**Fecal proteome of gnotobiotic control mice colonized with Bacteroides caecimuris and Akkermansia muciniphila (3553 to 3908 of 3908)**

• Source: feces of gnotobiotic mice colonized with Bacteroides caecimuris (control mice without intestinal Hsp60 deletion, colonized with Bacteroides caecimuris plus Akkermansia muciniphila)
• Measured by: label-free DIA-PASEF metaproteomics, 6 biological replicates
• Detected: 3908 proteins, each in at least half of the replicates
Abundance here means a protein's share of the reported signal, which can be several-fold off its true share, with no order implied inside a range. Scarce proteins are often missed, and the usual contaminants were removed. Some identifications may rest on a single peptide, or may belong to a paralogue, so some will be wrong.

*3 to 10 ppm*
A4V03_00020 (FAD:protein FMN transferase) from Bacteroides caecimuris; A4V03_00285 (DUF5009 domain-containing protein) from Bacteroides caecimuris; A4V03_00380 (tRNA threonylcarbamoyladenosine dehydratase) from Bacteroides caecimuris; A4V03_00615 (Uncharacterized protein) from Bacteroides caecimuris; A4V03_00995 (histidine kinase) from Bacteroides caecimuris; A4V03_01085 (Cell wall polymerase) from Bacteroides caecimuris; A4V03_01480 (Transcriptional regulator) from Bacteroides caecimuris; A4V03_01750 (NTP pyrophosphohydrolase) from Bacteroides caecimuris; A4V03_01905 (DUF5683 domain-containing protein) from Bacteroides caecimuris; A4V03_02095 (GSCFA domain protein) from Bacteroides caecimuris; A4V03_02150 (ATPase) from Bacteroides caecimuris; A4V03_02340 (DUF5703 domain-containing protein) from Bacteroides caecimuris; A4V03_02585 (Alpha/beta hydrolase) from Bacteroides caecimuris; A4V03_02970 (3'-5' exonuclease) from Bacteroides caecimuris; A4V03_03105 (Zinc-binding protein) from Bacteroides caecimuris; A4V03_04035 (Restriction endonuclease) from Bacteroides caecimuris; A4V03_04060 (ATP/GTP-binding protein) from Bacteroides caecimuris; A4V03_04830 (site-specific DNA-methyltransferase (cytosine-N(4)-specific)) from Bacteroides caecimuris; A4V03_04855 (Uncharacterized protein) from Bacteroides caecimuris.
A4V03_05175 (Integrase) from Bacteroides caecimuris; A4V03_05335 (site-specific DNA-methyltransferase (adenine-specific)) from Bacteroides caecimuris; A4V03_06455 (Glutamine ABC transporter substrate-binding protein) from Bacteroides caecimuris; A4V03_06820 (Sialate O-acetylesterase) from Bacteroides caecimuris; A4V03_07050 (Sensor histidine kinase) from Bacteroides caecimuris; A4V03_07110 (Trimeric intracellular cation channel family protein) from Bacteroides caecimuris; A4V03_07690 (Recombinase) from Bacteroides caecimuris; A4V03_08130 (Chromosome partitioning protein ParB) from Bacteroides caecimuris; A4V03_08175 (Anti-sigma factor) from Bacteroides caecimuris; A4V03_09405 (Peptide-N(4)-(N-acetyl-beta-glucosaminyl)asparagine amidase) from Bacteroides caecimuris; A4V03_09535 (Transcriptional regulator) from Bacteroides caecimuris; A4V03_09560 (Nucleotidyltransferase) from Bacteroides caecimuris; A4V03_09565 (Serine/threonine protein phosphatase) from Bacteroides caecimuris; A4V03_09695 (Uncharacterized protein) from Bacteroides caecimuris; A4V03_09730 (Uncharacterized protein) from Bacteroides caecimuris; A4V03_10260 (Cation-binding protein) from Bacteroides caecimuris; A4V03_10900 (Dihydrofolate synthase/folylpolyglutamate synthase) from Bacteroides caecimuris; A4V03_10945 (Mannosyltransferase) from Bacteroides caecimuris; A4V03_11035 (DUF3352 domain-containing protein) from Bacteroides caecimuris.
A4V03_11040 (Hydrolase) from Bacteroides caecimuris; A4V03_11200 (1-deoxy-D-xylulose-5-phosphate synthase) from Bacteroides caecimuris; A4V03_11425 (Toxin HipA) from Bacteroides caecimuris; A4V03_11450 (DUF5106 domain-containing protein) from Bacteroides caecimuris; A4V03_11575 (NAD(+) diphosphatase) from Bacteroides caecimuris; A4V03_11785 (Integrase) from Bacteroides caecimuris; A4V03_12460 (Multidrug transporter AcrB) from Bacteroides caecimuris; A4V03_12575 (S-layer protein) from Bacteroides caecimuris; A4V03_12585 (ATP-grasp domain-containing protein) from Bacteroides caecimuris; A4V03_12650 (WYL domain-containing protein) from Bacteroides caecimuris; A4V03_12675 (LuxR family transcriptional regulator) from Bacteroides caecimuris; A4V03_12900 (Lipoprotein) from Bacteroides caecimuris; A4V03_12945 (Uncharacterized protein) from Bacteroides caecimuris; A4V03_13140 (Toxin HipA) from Bacteroides caecimuris; A4V03_13155 (Rpn family recombination-promoting nuclease/putative transposase) from Bacteroides caecimuris; A4V03_13245 (HD domain-containing protein) from Bacteroides caecimuris; A4V03_13385 (N-acetyltransferase) from Bacteroides caecimuris; A4V03_13465 (Oxidoreductase) from Bacteroides caecimuris; A4V03_13705 (Iron ABC transporter substrate-binding protein) from Bacteroides caecimuris.
A4V03_13750 (DUF5035 domain-containing protein) from Bacteroides caecimuris; A4V03_14025 (Phospholipase) from Bacteroides caecimuris; A4V03_14055 (DUF58 domain-containing protein) from Bacteroides caecimuris; A4V03_14130 (UPF0102 protein A4V03_14130) from Bacteroides caecimuris; A4V03_14140 (Biotin--[acetyl-CoA-carboxylase] ligase) from Bacteroides caecimuris; A4V03_14190 (alpha-L-rhamnosidase) from Bacteroides caecimuris; A4V03_14500 (Transcriptional regulator) from Bacteroides caecimuris; A4V03_14530 (Lipoprotein) from Bacteroides caecimuris; A4V03_14550 (Sodium:proton antiporter) from Bacteroides caecimuris; A4V03_14560 (AsnC family transcriptional regulator) from Bacteroides caecimuris; A4V03_14955 (alpha-galactosidase) from Bacteroides caecimuris; A4V03_14980 (PKD domain-containing protein) from Bacteroides caecimuris; A4V03_15440 (DUF1573 domain-containing protein) from Bacteroides caecimuris; A4V03_15625 (P-type Zn(2+) transporter) from Bacteroides caecimuris; A4V03_15825 (DUF3795 domain-containing protein) from Bacteroides caecimuris; A4V03_15910 (GTP cyclohydrolase) from Bacteroides caecimuris; A4V03_16080 (Uncharacterized protein) from Bacteroides caecimuris; A4V03_16535 (Energy transducer TonB) from Bacteroides caecimuris; A4V03_16725 (AraC family transcriptional regulator) from Bacteroides caecimuris.
A4V03_16815 (Iron dicitrate transport regulator FecR) from Bacteroides caecimuris; A4V03_17020 (Uncharacterized protein) from Bacteroides caecimuris; A4V03_17355 (Transposase) from Bacteroides caecimuris; A4V03_17375 (ATPase) from Bacteroides caecimuris; A4V03_17450 (RagB/SusD family nutrient uptake outer membrane protein) from Bacteroides caecimuris; A4V03_17455 (SusC/RagA family protein) from Bacteroides caecimuris; A4V03_17515 (Uncharacterized protein) from Bacteroides caecimuris; A4V03_17780 (Xylanase) from Bacteroides caecimuris; A4V03_17810 (chitinase) from Bacteroides caecimuris; A4V03_18320 (ABC transporter) from Bacteroides caecimuris; A4V03_18455 (Cytokinin riboside 5'-monophosphate phosphoribohydrolase) from Bacteroides caecimuris; A4V03_18570 (Zinc ABC transporter substrate-binding protein) from Bacteroides caecimuris; A4V03_18610 (Serine acetyltransferase) from Bacteroides caecimuris; A4V03_18615 (Sensor histidine kinase) from Bacteroides caecimuris; A4V03_18800 (Cytokinin riboside 5'-monophosphate phosphoribohydrolase) from Bacteroides caecimuris; A4V03_18835 (Uncharacterized protein) from Bacteroides caecimuris; A4V03_18845 (TetR family transcriptional regulator) from Bacteroides caecimuris; A4V03_18940 (Arylsulfatase) from Bacteroides caecimuris; A4V03_19080 (RagB/SusD family nutrient uptake outer membrane protein) from Bacteroides caecimuris.
A4V03_19220 (Serine/threonine protein kinase) from Bacteroides caecimuris; A4V03_19285 (Glycosyltransferase) from Bacteroides caecimuris; A4V03_19515 (Uncharacterized protein) from Bacteroides caecimuris; A4V03_19665 (Uncharacterized protein) from Bacteroides caecimuris; A4V03_19790 (DUF4973 domain-containing protein) from Bacteroides caecimuris; A4V03_19810 (Gylcosyl hydrolase 115 C-terminal domain-containing protein) from Bacteroides caecimuris; A4V03_19870 (HTH luxR-type domain-containing protein) from Bacteroides caecimuris; A4V03_19895 (Uncharacterized protein) from Bacteroides caecimuris; A4V03_19915 (Uncharacterized protein) from Bacteroides caecimuris; A4V03_19940 (Uncharacterized protein) from Bacteroides caecimuris; A4V03_19970 (Uncharacterized protein) from Bacteroides caecimuris; A4V03_20080 (Periplasmic beta-glucosidase) from Bacteroides caecimuris; Aadac (Arylacetamide deacetylase) from Mus musculus; Acly (ATP-citrate synthase) from Mus musculus; Acnat1 (Acyl-coenzyme A amino acid N-acyltransferase 1) from Mus musculus; Acot13 (Acyl-coenzyme A thioesterase 13) from Mus musculus; Acss1 (Acetyl-coenzyme A synthetase 2-like, mitochondrial) from Mus musculus; Agr2 (Anterior gradient protein 2 homolog) from Mus musculus; Akr1a1 (Aldo-keto reductase family 1 member A1) from Mus musculus.
Alad (Delta-aminolevulinic acid dehydratase) from Mus musculus; Amuc_0004 (ABC transporter permease) from Akkermansia muciniphila; Amuc_0035 (Uncharacterized protein) from Akkermansia muciniphila; Amuc_0071 (Universal stress protein) from Akkermansia muciniphila; Amuc_0074 (Lipoprotein) from Akkermansia muciniphila; Amuc_0134 (Peptidase M28) from Akkermansia muciniphila; Amuc_0196 (Serine/threonine protein kinase) from Akkermansia muciniphila; Amuc_0218 (P-type Ca(2+) transporter) from Akkermansia muciniphila; Amuc_0219 (Efflux transporter, RND family, MFP subunit) from Akkermansia muciniphila; Amuc_0339 (Phospholipid/glycerol acyltransferase) from Akkermansia muciniphila; Amuc_0409 (Putative substrate-binding protein of aliphatic sulfonate ABC transporter) from Akkermansia muciniphila; Amuc_0425 (Signal recognition particle-docking protein FtsY) from Akkermansia muciniphila; Amuc_0466 (TPR repeat-containing protein) from Akkermansia muciniphila; Amuc_0473 (Aspartyl protease) from Akkermansia muciniphila; Amuc_0527 (Serine acetyltransferase) from Akkermansia muciniphila; Amuc_0552 (indole-3-glycerol-phosphate synthase) from Akkermansia muciniphila; Amuc_0564 (Uncharacterized protein) from Akkermansia muciniphila; Amuc_0574 (Uncharacterized protein) from Akkermansia muciniphila; Amuc_0580 (Entericidin EcnAB) from Akkermansia muciniphila.
Amuc_0693 (MnmC-like methyltransferase domain-containing protein) from Akkermansia muciniphila; Amuc_0837 (Sialate O-acetylesterase domain-containing protein) from Akkermansia muciniphila; Amuc_0847 (Metal dependent phosphohydrolase) from Akkermansia muciniphila; Amuc_0863 (Glycosyl hydrolase family 88) from Akkermansia muciniphila; Amuc_0889 (Efflux transporter, RND family, MFP subunit) from Akkermansia muciniphila; Amuc_0947 (Biotin/lipoyl attachment domain-containing protein) from Akkermansia muciniphila; Amuc_0961 (DUF362 domain-containing protein) from Akkermansia muciniphila; Amuc_0996 (ABC transporter related) from Akkermansia muciniphila; Amuc_1060 (Membrane-fusion protein-like protein) from Akkermansia muciniphila; Amuc_1073 (Uncharacterized protein) from Akkermansia muciniphila; Amuc_1088 (Ferrous iron transport protein B) from Akkermansia muciniphila; Amuc_1122 (Sulfate transporter/antisigma-factor antagonist STAS) from Akkermansia muciniphila; Amuc_1217 (Lipoprotein) from Akkermansia muciniphila; Amuc_1219 (Uncharacterized protein) from Akkermansia muciniphila; Amuc_1242 (Inositol-1-monophosphatase) from Akkermansia muciniphila; Amuc_1259 (Lipolytic protein G-D-S-L family) from Akkermansia muciniphila; Amuc_1280 (Aminopeptidase) from Akkermansia muciniphila; Amuc_1290 (Formylglycine-generating enzyme family protein) from Akkermansia muciniphila; Amuc_1306 (Phosphate-binding protein) from Akkermansia muciniphila.
Amuc_1323 (AsmA-like C-terminal domain-containing protein) from Akkermansia muciniphila; Amuc_1423 (SLA1 homology domain-containing protein) from Akkermansia muciniphila; Amuc_1462 (phosphoglycolate phosphatase) from Akkermansia muciniphila; Amuc_1547 (exo-alpha-sialidase) from Akkermansia muciniphila; Amuc_1572 (Citrate synthase) from Akkermansia muciniphila; Amuc_1577 (DNA-directed RNA polymerase, omega subunit) from Akkermansia muciniphila; Amuc_1600 (FeS assembly SUF system protein SufT) from Akkermansia muciniphila; Amuc_1619 (Ribosomal L11 methyltransferase) from Akkermansia muciniphila; Amuc_1756 (Phosphoenolpyruvate-protein phosphotransferase) from Akkermansia muciniphila; Amuc_1760 (ABC transporter related) from Akkermansia muciniphila; Amuc_1763 (Pyridoxal phosphate homeostasis protein) from Akkermansia muciniphila; Amuc_1789 (Molecular chaperone) from Akkermansia muciniphila; Amuc_1797 (DUF3737 domain-containing protein) from Akkermansia muciniphila; Amuc_1803 (Metallophosphoesterase) from Akkermansia muciniphila; Amuc_1844 (PDZ/DHR/GLGF domain protein) from Akkermansia muciniphila; Amuc_1852 (Oligopeptide/dipeptide ABC transporter, ATPase subunit) from Akkermansia muciniphila; Amuc_1853 (Extracellular solute-binding protein family 5) from Akkermansia muciniphila; Amuc_1924 (beta-N-acetylhexosaminidase) from Akkermansia muciniphila; Amuc_1964 (Homoserine dehydrogenase) from Akkermansia muciniphila.
Amuc_1985 (Uncharacterized protein) from Akkermansia muciniphila; Amuc_1987 (Squalene-hopene cyclase-like protein) from Akkermansia muciniphila; Amuc_2026 (Beta-lactamase domain protein) from Akkermansia muciniphila; Amuc_2055 (Rubrerythrin diiron-binding domain-containing protein) from Akkermansia muciniphila; Amuc_2089 (Glycosyl transferase group 1) from Akkermansia muciniphila; Ap2b1 (AP-2 complex subunit beta) from Mus musculus; Apob (Apolipoprotein B-100) from Mus musculus; App (Amyloid-beta precursor protein) from Mus musculus; Arg2 (Arginase-2, mitochondrial) from Mus musculus; Arpc4 (Actin-related protein 2/3 complex subunit 4) from Mus musculus; Atad1 (Outer mitochondrial transmembrane helix translocase) from Mus musculus; Atp5pd (ATP synthase peripheral stalk subunit d, mitochondrial) from Mus musculus; Atp6v1b2 (V-type proton ATPase subunit B, brain isoform) from Mus musculus; atpF (ATP synthase subunit b) from Akkermansia muciniphila; atpG (ATP synthase gamma chain) from Akkermansia muciniphila; Bace2 (Beta-secretase 2) from Mus musculus; Bax (Apoptosis regulator BAX) from Mus musculus; bioC (Malonyl-[acyl-carrier protein] O-methyltransferase) from Bacteroides caecimuris; Brox (BRO1 domain-containing protein BROX) from Mus musculus.
buk (Probable butyrate kinase) from Bacteroides caecimuris; C9 (Complement component C9) from Mus musculus; Capn5 (Calpain-5) from Mus musculus; Capza1 (F-actin-capping protein subunit alpha-1) from Mus musculus; Cep350 (Centrosome-associated protein 350) from Mus musculus; Ces1d (Carboxylesterase 1D) from Mus musculus; Chil4 (Chitinase-like protein 4) from Mus musculus; Ckb (Creatine kinase B-type) from Mus musculus; Cox7a2 (Cytochrome c oxidase subunit 7A2, mitochondrial) from Mus musculus; Cpm (Carboxypeptidase M) from Mus musculus; Csad (Cysteine sulfinic acid decarboxylase) from Mus musculus; Csnk2a1 (Casein kinase II subunit alpha) from Mus musculus; Csnk2b (Casein kinase II subunit beta) from Mus musculus; Ctsa (Lysosomal protective protein) from Mus musculus; Ddb1 (DNA damage-binding protein 1) from Mus musculus; Decr1 (2,4-dienoyl-CoA reductase [(3E)-enoyl-CoA-producing], mitochondrial) from Mus musculus; der (GTPase Der) from Akkermansia muciniphila; Dpysl2 (Dihydropyrimidinase-related protein 2) from Mus musculus; Dsg2 (Desmoglein-2) from Mus musculus.
dxs (1-deoxy-D-xylulose-5-phosphate synthase) from Akkermansia muciniphila; Efhd2 (EF-hand domain-containing protein D2) from Mus musculus; Entpd2 (Ectonucleoside triphosphate diphosphohydrolase 2) from Mus musculus; Entpd5 (Ectonucleoside triphosphate diphosphohydrolase 5) from Mus musculus; Epx (Eosinophil peroxidase) from Mus musculus; Fabp1 (Fatty acid-binding protein, liver) from Mus musculus; Fgg (Fibrinogen gamma chain) from Mus musculus; Fh (Fumarate hydratase, mitochondrial) from Mus musculus; Fhl1 (Four and a half LIM domains protein 1) from Mus musculus; Gatd3 (Glutamine amidotransferase-like class 1 domain-containing protein 3, mitochondrial) from Mus musculus; Gc (Vitamin D-binding protein) from Mus musculus; Gnai3 (Guanine nucleotide-binding protein G(i) subunit alpha-3) from Mus musculus; Gnas (Guanine nucleotide-binding protein G(s) subunit alpha isoforms short) from Mus musculus; Gng12 (Guanine nucleotide-binding protein G(I)/G(S)/G(O) subunit gamma-12) from Mus musculus; Gpt (Alanine aminotransferase 1) from Mus musculus; Grtp1 (Growth hormone-regulated TBC protein 1) from Mus musculus; Hadhb (Trifunctional enzyme subunit beta, mitochondrial) from Mus musculus; Hgsnat (Heparan-alpha-glucosaminide N-acetyltransferase) from Mus musculus; hldD (ADP-L-glycero-D-manno-heptose-6-epimerase) from Akkermansia muciniphila.
Hm13 (Signal peptide peptidase) from Mus musculus; Hnrnpc (Heterogeneous nuclear ribonucleoproteins C1/C2) from Mus musculus; Hprt1 (Hypoxanthine-guanine phosphoribosyltransferase) from Mus musculus; Itprid1 (Protein ITPRID1) from Mus musculus; Kif18b/Kif18a (Kinesin-like protein KIF18B) from Mus musculus; Lamc1 (Laminin subunit gamma-1) from Mus musculus; larC (Pyridinium-3,5-bisthiocarboxylic acid mononucleotide nickel insertion protein) from Akkermansia muciniphila; Lbr (Delta(14)-sterol reductase LBR) from Mus musculus; Letm1 (Mitochondrial proton/calcium exchanger protein) from Mus musculus; ligA (DNA ligase) from Akkermansia muciniphila; Lmna (Prelamin-A/C) from Mus musculus; Ly75 (Lymphocyte antigen 75) from Mus musculus; Man2b2 (Epididymis-specific alpha-mannosidase) from Mus musculus; miaA (tRNA dimethylallyltransferase) from Akkermansia muciniphila; Mlx (Max-like protein X) from Mus musculus; Mpo (Myeloperoxidase) from Mus musculus; mreC (Cell shape-determining protein MreC) from Bacteroides caecimuris; Mtch2 (Mitochondrial carrier homolog 2) from Mus musculus; murI (Glutamate racemase) from Bacteroides caecimuris.
Myg1 (MYG1 exonuclease) from Mus musculus; Nagpa (N-acetylglucosamine-1-phosphodiester alpha-N-acetylglucosaminidase) from Mus musculus; Nckap1 (Nck-associated protein 1) from Mus musculus; Ndufa13 (NADH dehydrogenase [ubiquinone] 1 alpha subcomplex subunit 13) from Mus musculus; Ndufab1 (Acyl carrier protein, mitochondrial) from Mus musculus; Nefl (Neurofilament light polypeptide) from Mus musculus; Nlrp6 (NACHT, LRR and PYD domains-containing protein 6) from Mus musculus; Nnt (NAD(P) transhydrogenase, mitochondrial) from Mus musculus; Nsdhl (Sterol-4-alpha-carboxylate 3-dehydrogenase, decarboxylating) from Mus musculus; Nudc (Nuclear migration protein nudC) from Mus musculus; nuoH (NADH-quinone oxidoreductase subunit H) from Bacteroides caecimuris; P01647 (Ig kappa chain V-V region HP 124E1) from Mus musculus; P01786 (Ig heavy chain V region MOPC 47A) from Mus musculus; P2rx4 (P2X purinoceptor 4) from Mus musculus; Park7 (Parkinson disease protein 7 homolog) from Mus musculus; Pgd (6-phosphogluconate dehydrogenase, decarboxylating) from Mus musculus; Pkp1 (Plakophilin-1) from Mus musculus; Plbd2 (Putative phospholipase B-like 2) from Mus musculus; Plcd1 (1-phosphatidylinositol 4,5-bisphosphate phosphodiesterase delta-1) from Mus musculus.
Plet1 (Placenta-expressed transcript 1 protein) from Mus musculus; Pmm2 (Phosphomannomutase 2) from Mus musculus; polA (DNA polymerase I) from Akkermansia muciniphila; Pon2 (Serum paraoxonase/arylesterase 2) from Mus musculus; Por (NADPH--cytochrome P450 reductase) from Mus musculus; Prg2 (Bone marrow proteoglycan) from Mus musculus; Psmb10 (Proteasome subunit beta type-10) from Mus musculus; Psmd12 (26S proteasome non-ATPase regulatory subunit 12) from Mus musculus; Pura (Transcriptional activator protein Pur-alpha) from Mus musculus; purE (N5-carboxyaminoimidazole ribonucleotide mutase) from Akkermansia muciniphila; pyrH (Uridylate kinase) from Akkermansia muciniphila; queE (7-carboxy-7-deazaguanine synthase) from Bacteroides caecimuris; Rab6a/Rab6b (Ras-related protein Rab-6A) from Mus musculus; Rab8b (Ras-related protein Rab-8B) from Mus musculus; Ralb (Ras-related protein Ral-B) from Mus musculus; Rep15 (Rab15 effector protein) from Mus musculus; Rhoa (Transforming protein RhoA) from Mus musculus; rlmH (Ribosomal RNA large subunit methyltransferase H) from Bacteroides caecimuris; Rnpepl1 (Aminopeptidase RNPEPL1) from Mus musculus.
rpiB (Ribose 5-phosphate isomerase B) from Bacteroides caecimuris; Rpl14 (Large ribosomal subunit protein eL14) from Mus musculus; Rpl23 (Large ribosomal subunit protein uL14) from Mus musculus; Rpl27a (Large ribosomal subunit protein uL15) from Mus musculus; Rpl5 (Large ribosomal subunit protein uL18) from Mus musculus; Rpl8 (Large ribosomal subunit protein uL2) from Mus musculus; Rpl9 (Large ribosomal subunit protein uL6) from Mus musculus; Rpsa (Small ribosomal subunit protein uS2) from Mus musculus; rsmA (Ribosomal RNA small subunit methyltransferase A) from Akkermansia muciniphila; ruvA (Holliday junction branch migration complex subunit RuvA) from Akkermansia muciniphila; S100a11 (Protein S100-A11) from Mus musculus; Sash1 (SAM and SH3 domain-containing protein 1) from Mus musculus; Slc25a1 (Tricarboxylate transport protein, mitochondrial) from Mus musculus; Slc30a1 (Proton-coupled zinc antiporter SLC30A1) from Mus musculus; Slc36a1 (Proton-coupled amino acid transporter 1) from Mus musculus; Slc4a4 (Electrogenic sodium bicarbonate cotransporter 1) from Mus musculus; Slc5a4a (Solute carrier family 5 member 4A) from Mus musculus; Sptan1 (Spectrin alpha chain, non-erythrocytic 1) from Mus musculus; Sptbn1 (Spectrin beta chain, non-erythrocytic 1) from Mus musculus.
Src (Proto-oncogene tyrosine-protein kinase Src) from Mus musculus; Stt3a (Dolichyl-diphosphooligosaccharide--protein glycosyltransferase subunit STT3A) from Mus musculus; tatA (Sec-independent protein translocase protein TatA) from Bacteroides caecimuris; thiM (Hydroxyethylthiazole kinase) from Akkermansia muciniphila; Tm6sf2 (Transmembrane 6 superfamily member 2) from Mus musculus; Tmed9 (Transmembrane emp24 domain-containing protein 9) from Mus musculus; Tmem109 (Voltage-gated monoatomic cation channel TMEM109) from Mus musculus; Tmem236 (Transmembrane protein 236) from Mus musculus; Tmem43 (Transmembrane protein 43) from Mus musculus; Trpm4 (Transient receptor potential cation channel subfamily M member 4) from Mus musculus; truB (tRNA pseudouridine synthase B) from Bacteroides caecimuris; Upp1 (Uridine phosphorylase 1) from Mus musculus; Vamp3/Vamp2 (Vesicle-associated membrane protein 3) from Mus musculus; Vcl (Vinculin) from Mus musculus; Vcpip1 (Deubiquitinating protein VCPIP1) from Mus musculus; Vim (Vimentin) from Mus musculus; Vps4b (Vacuolar protein sorting-associated protein 4B) from Mus musculus; Vsig10 (V-set and immunoglobulin domain-containing protein 10) from Mus musculus; Vti1b (Vesicle transport through interaction with t-SNAREs homolog 1B) from Mus musculus.
xerD (Tyrosine recombinase XerC) from Bacteroides caecimuris; xpt (Xanthine phosphoribosyltransferase) from Bacteroides caecimuris; yaaA (UPF0246 protein A4V03_01330) from Bacteroides caecimuris; yidC (Membrane protein insertase YidC) from Akkermansia muciniphila.

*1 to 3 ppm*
A4V03_00570 (DUF5689 domain-containing protein) from Bacteroides caecimuris; A4V03_02705 (5-formyltetrahydrofolate cyclo-ligase) from Bacteroides caecimuris; A4V03_04715 (Sulfatase) from Bacteroides caecimuris; A4V03_10110 (Protein SanA) from Bacteroides caecimuris; A4V03_10415 (OmpR/PhoB-type domain-containing protein) from Bacteroides caecimuris; A4V03_11570 (ABC transporter ATP-binding protein) from Bacteroides caecimuris; A4V03_14795 (Periplasmic beta-glucosidase) from Bacteroides caecimuris; A4V03_19620 (PASTA domain-containing protein) from Bacteroides caecimuris; A4V03_19935 (DUF4369 domain-containing protein) from Bacteroides caecimuris; Amuc_0514 (Peptidoglycan glycosyltransferase) from Akkermansia muciniphila; Amuc_0850 (RNA methyltransferase, TrmA family) from Akkermansia muciniphila; Amuc_1779 (DUF4381 domain-containing protein) from Akkermansia muciniphila; Cnpy2 (Protein canopy homolog 2) from Mus musculus; Echs1 (Enoyl-CoA hydratase, mitochondrial) from Mus musculus; Flna (Filamin-A) from Mus musculus; ftsA (Cell division protein FtsA) from Akkermansia muciniphila; Gzma (Granzyme A) from Mus musculus; Ndufa6 (NADH dehydrogenase [ubiquinone] 1 alpha subcomplex subunit 6) from Mus musculus; Pafah1b3 (Platelet-activating factor acetylhydrolase IB subunit alpha1) from Mus musculus; Pcolce (Procollagen C-endopeptidase enhancer 1) from Mus musculus; Psmd14 (26S proteasome non-ATPase regulatory subunit 14) from Mus musculus; Rpia (Ribose-5-phosphate isomerase) from Mus musculus; Rplp0 (Large ribosomal subunit protein uL10) from Mus musculus; Rps6 (Small ribosomal subunit protein eS6) from Mus musculus; Serpina3b (Serine protease inhibitor A3B) from Mus musculus.
Slco2a1 (Solute carrier organic anion transporter family member 2A1) from Mus musculus; Snrpf (Small nuclear ribonucleoprotein F) from Mus musculus; Taok3 (Serine/threonine-protein kinase TAO3) from Mus musculus; Tpt1 (Translationally-controlled tumor protein) from Mus musculus.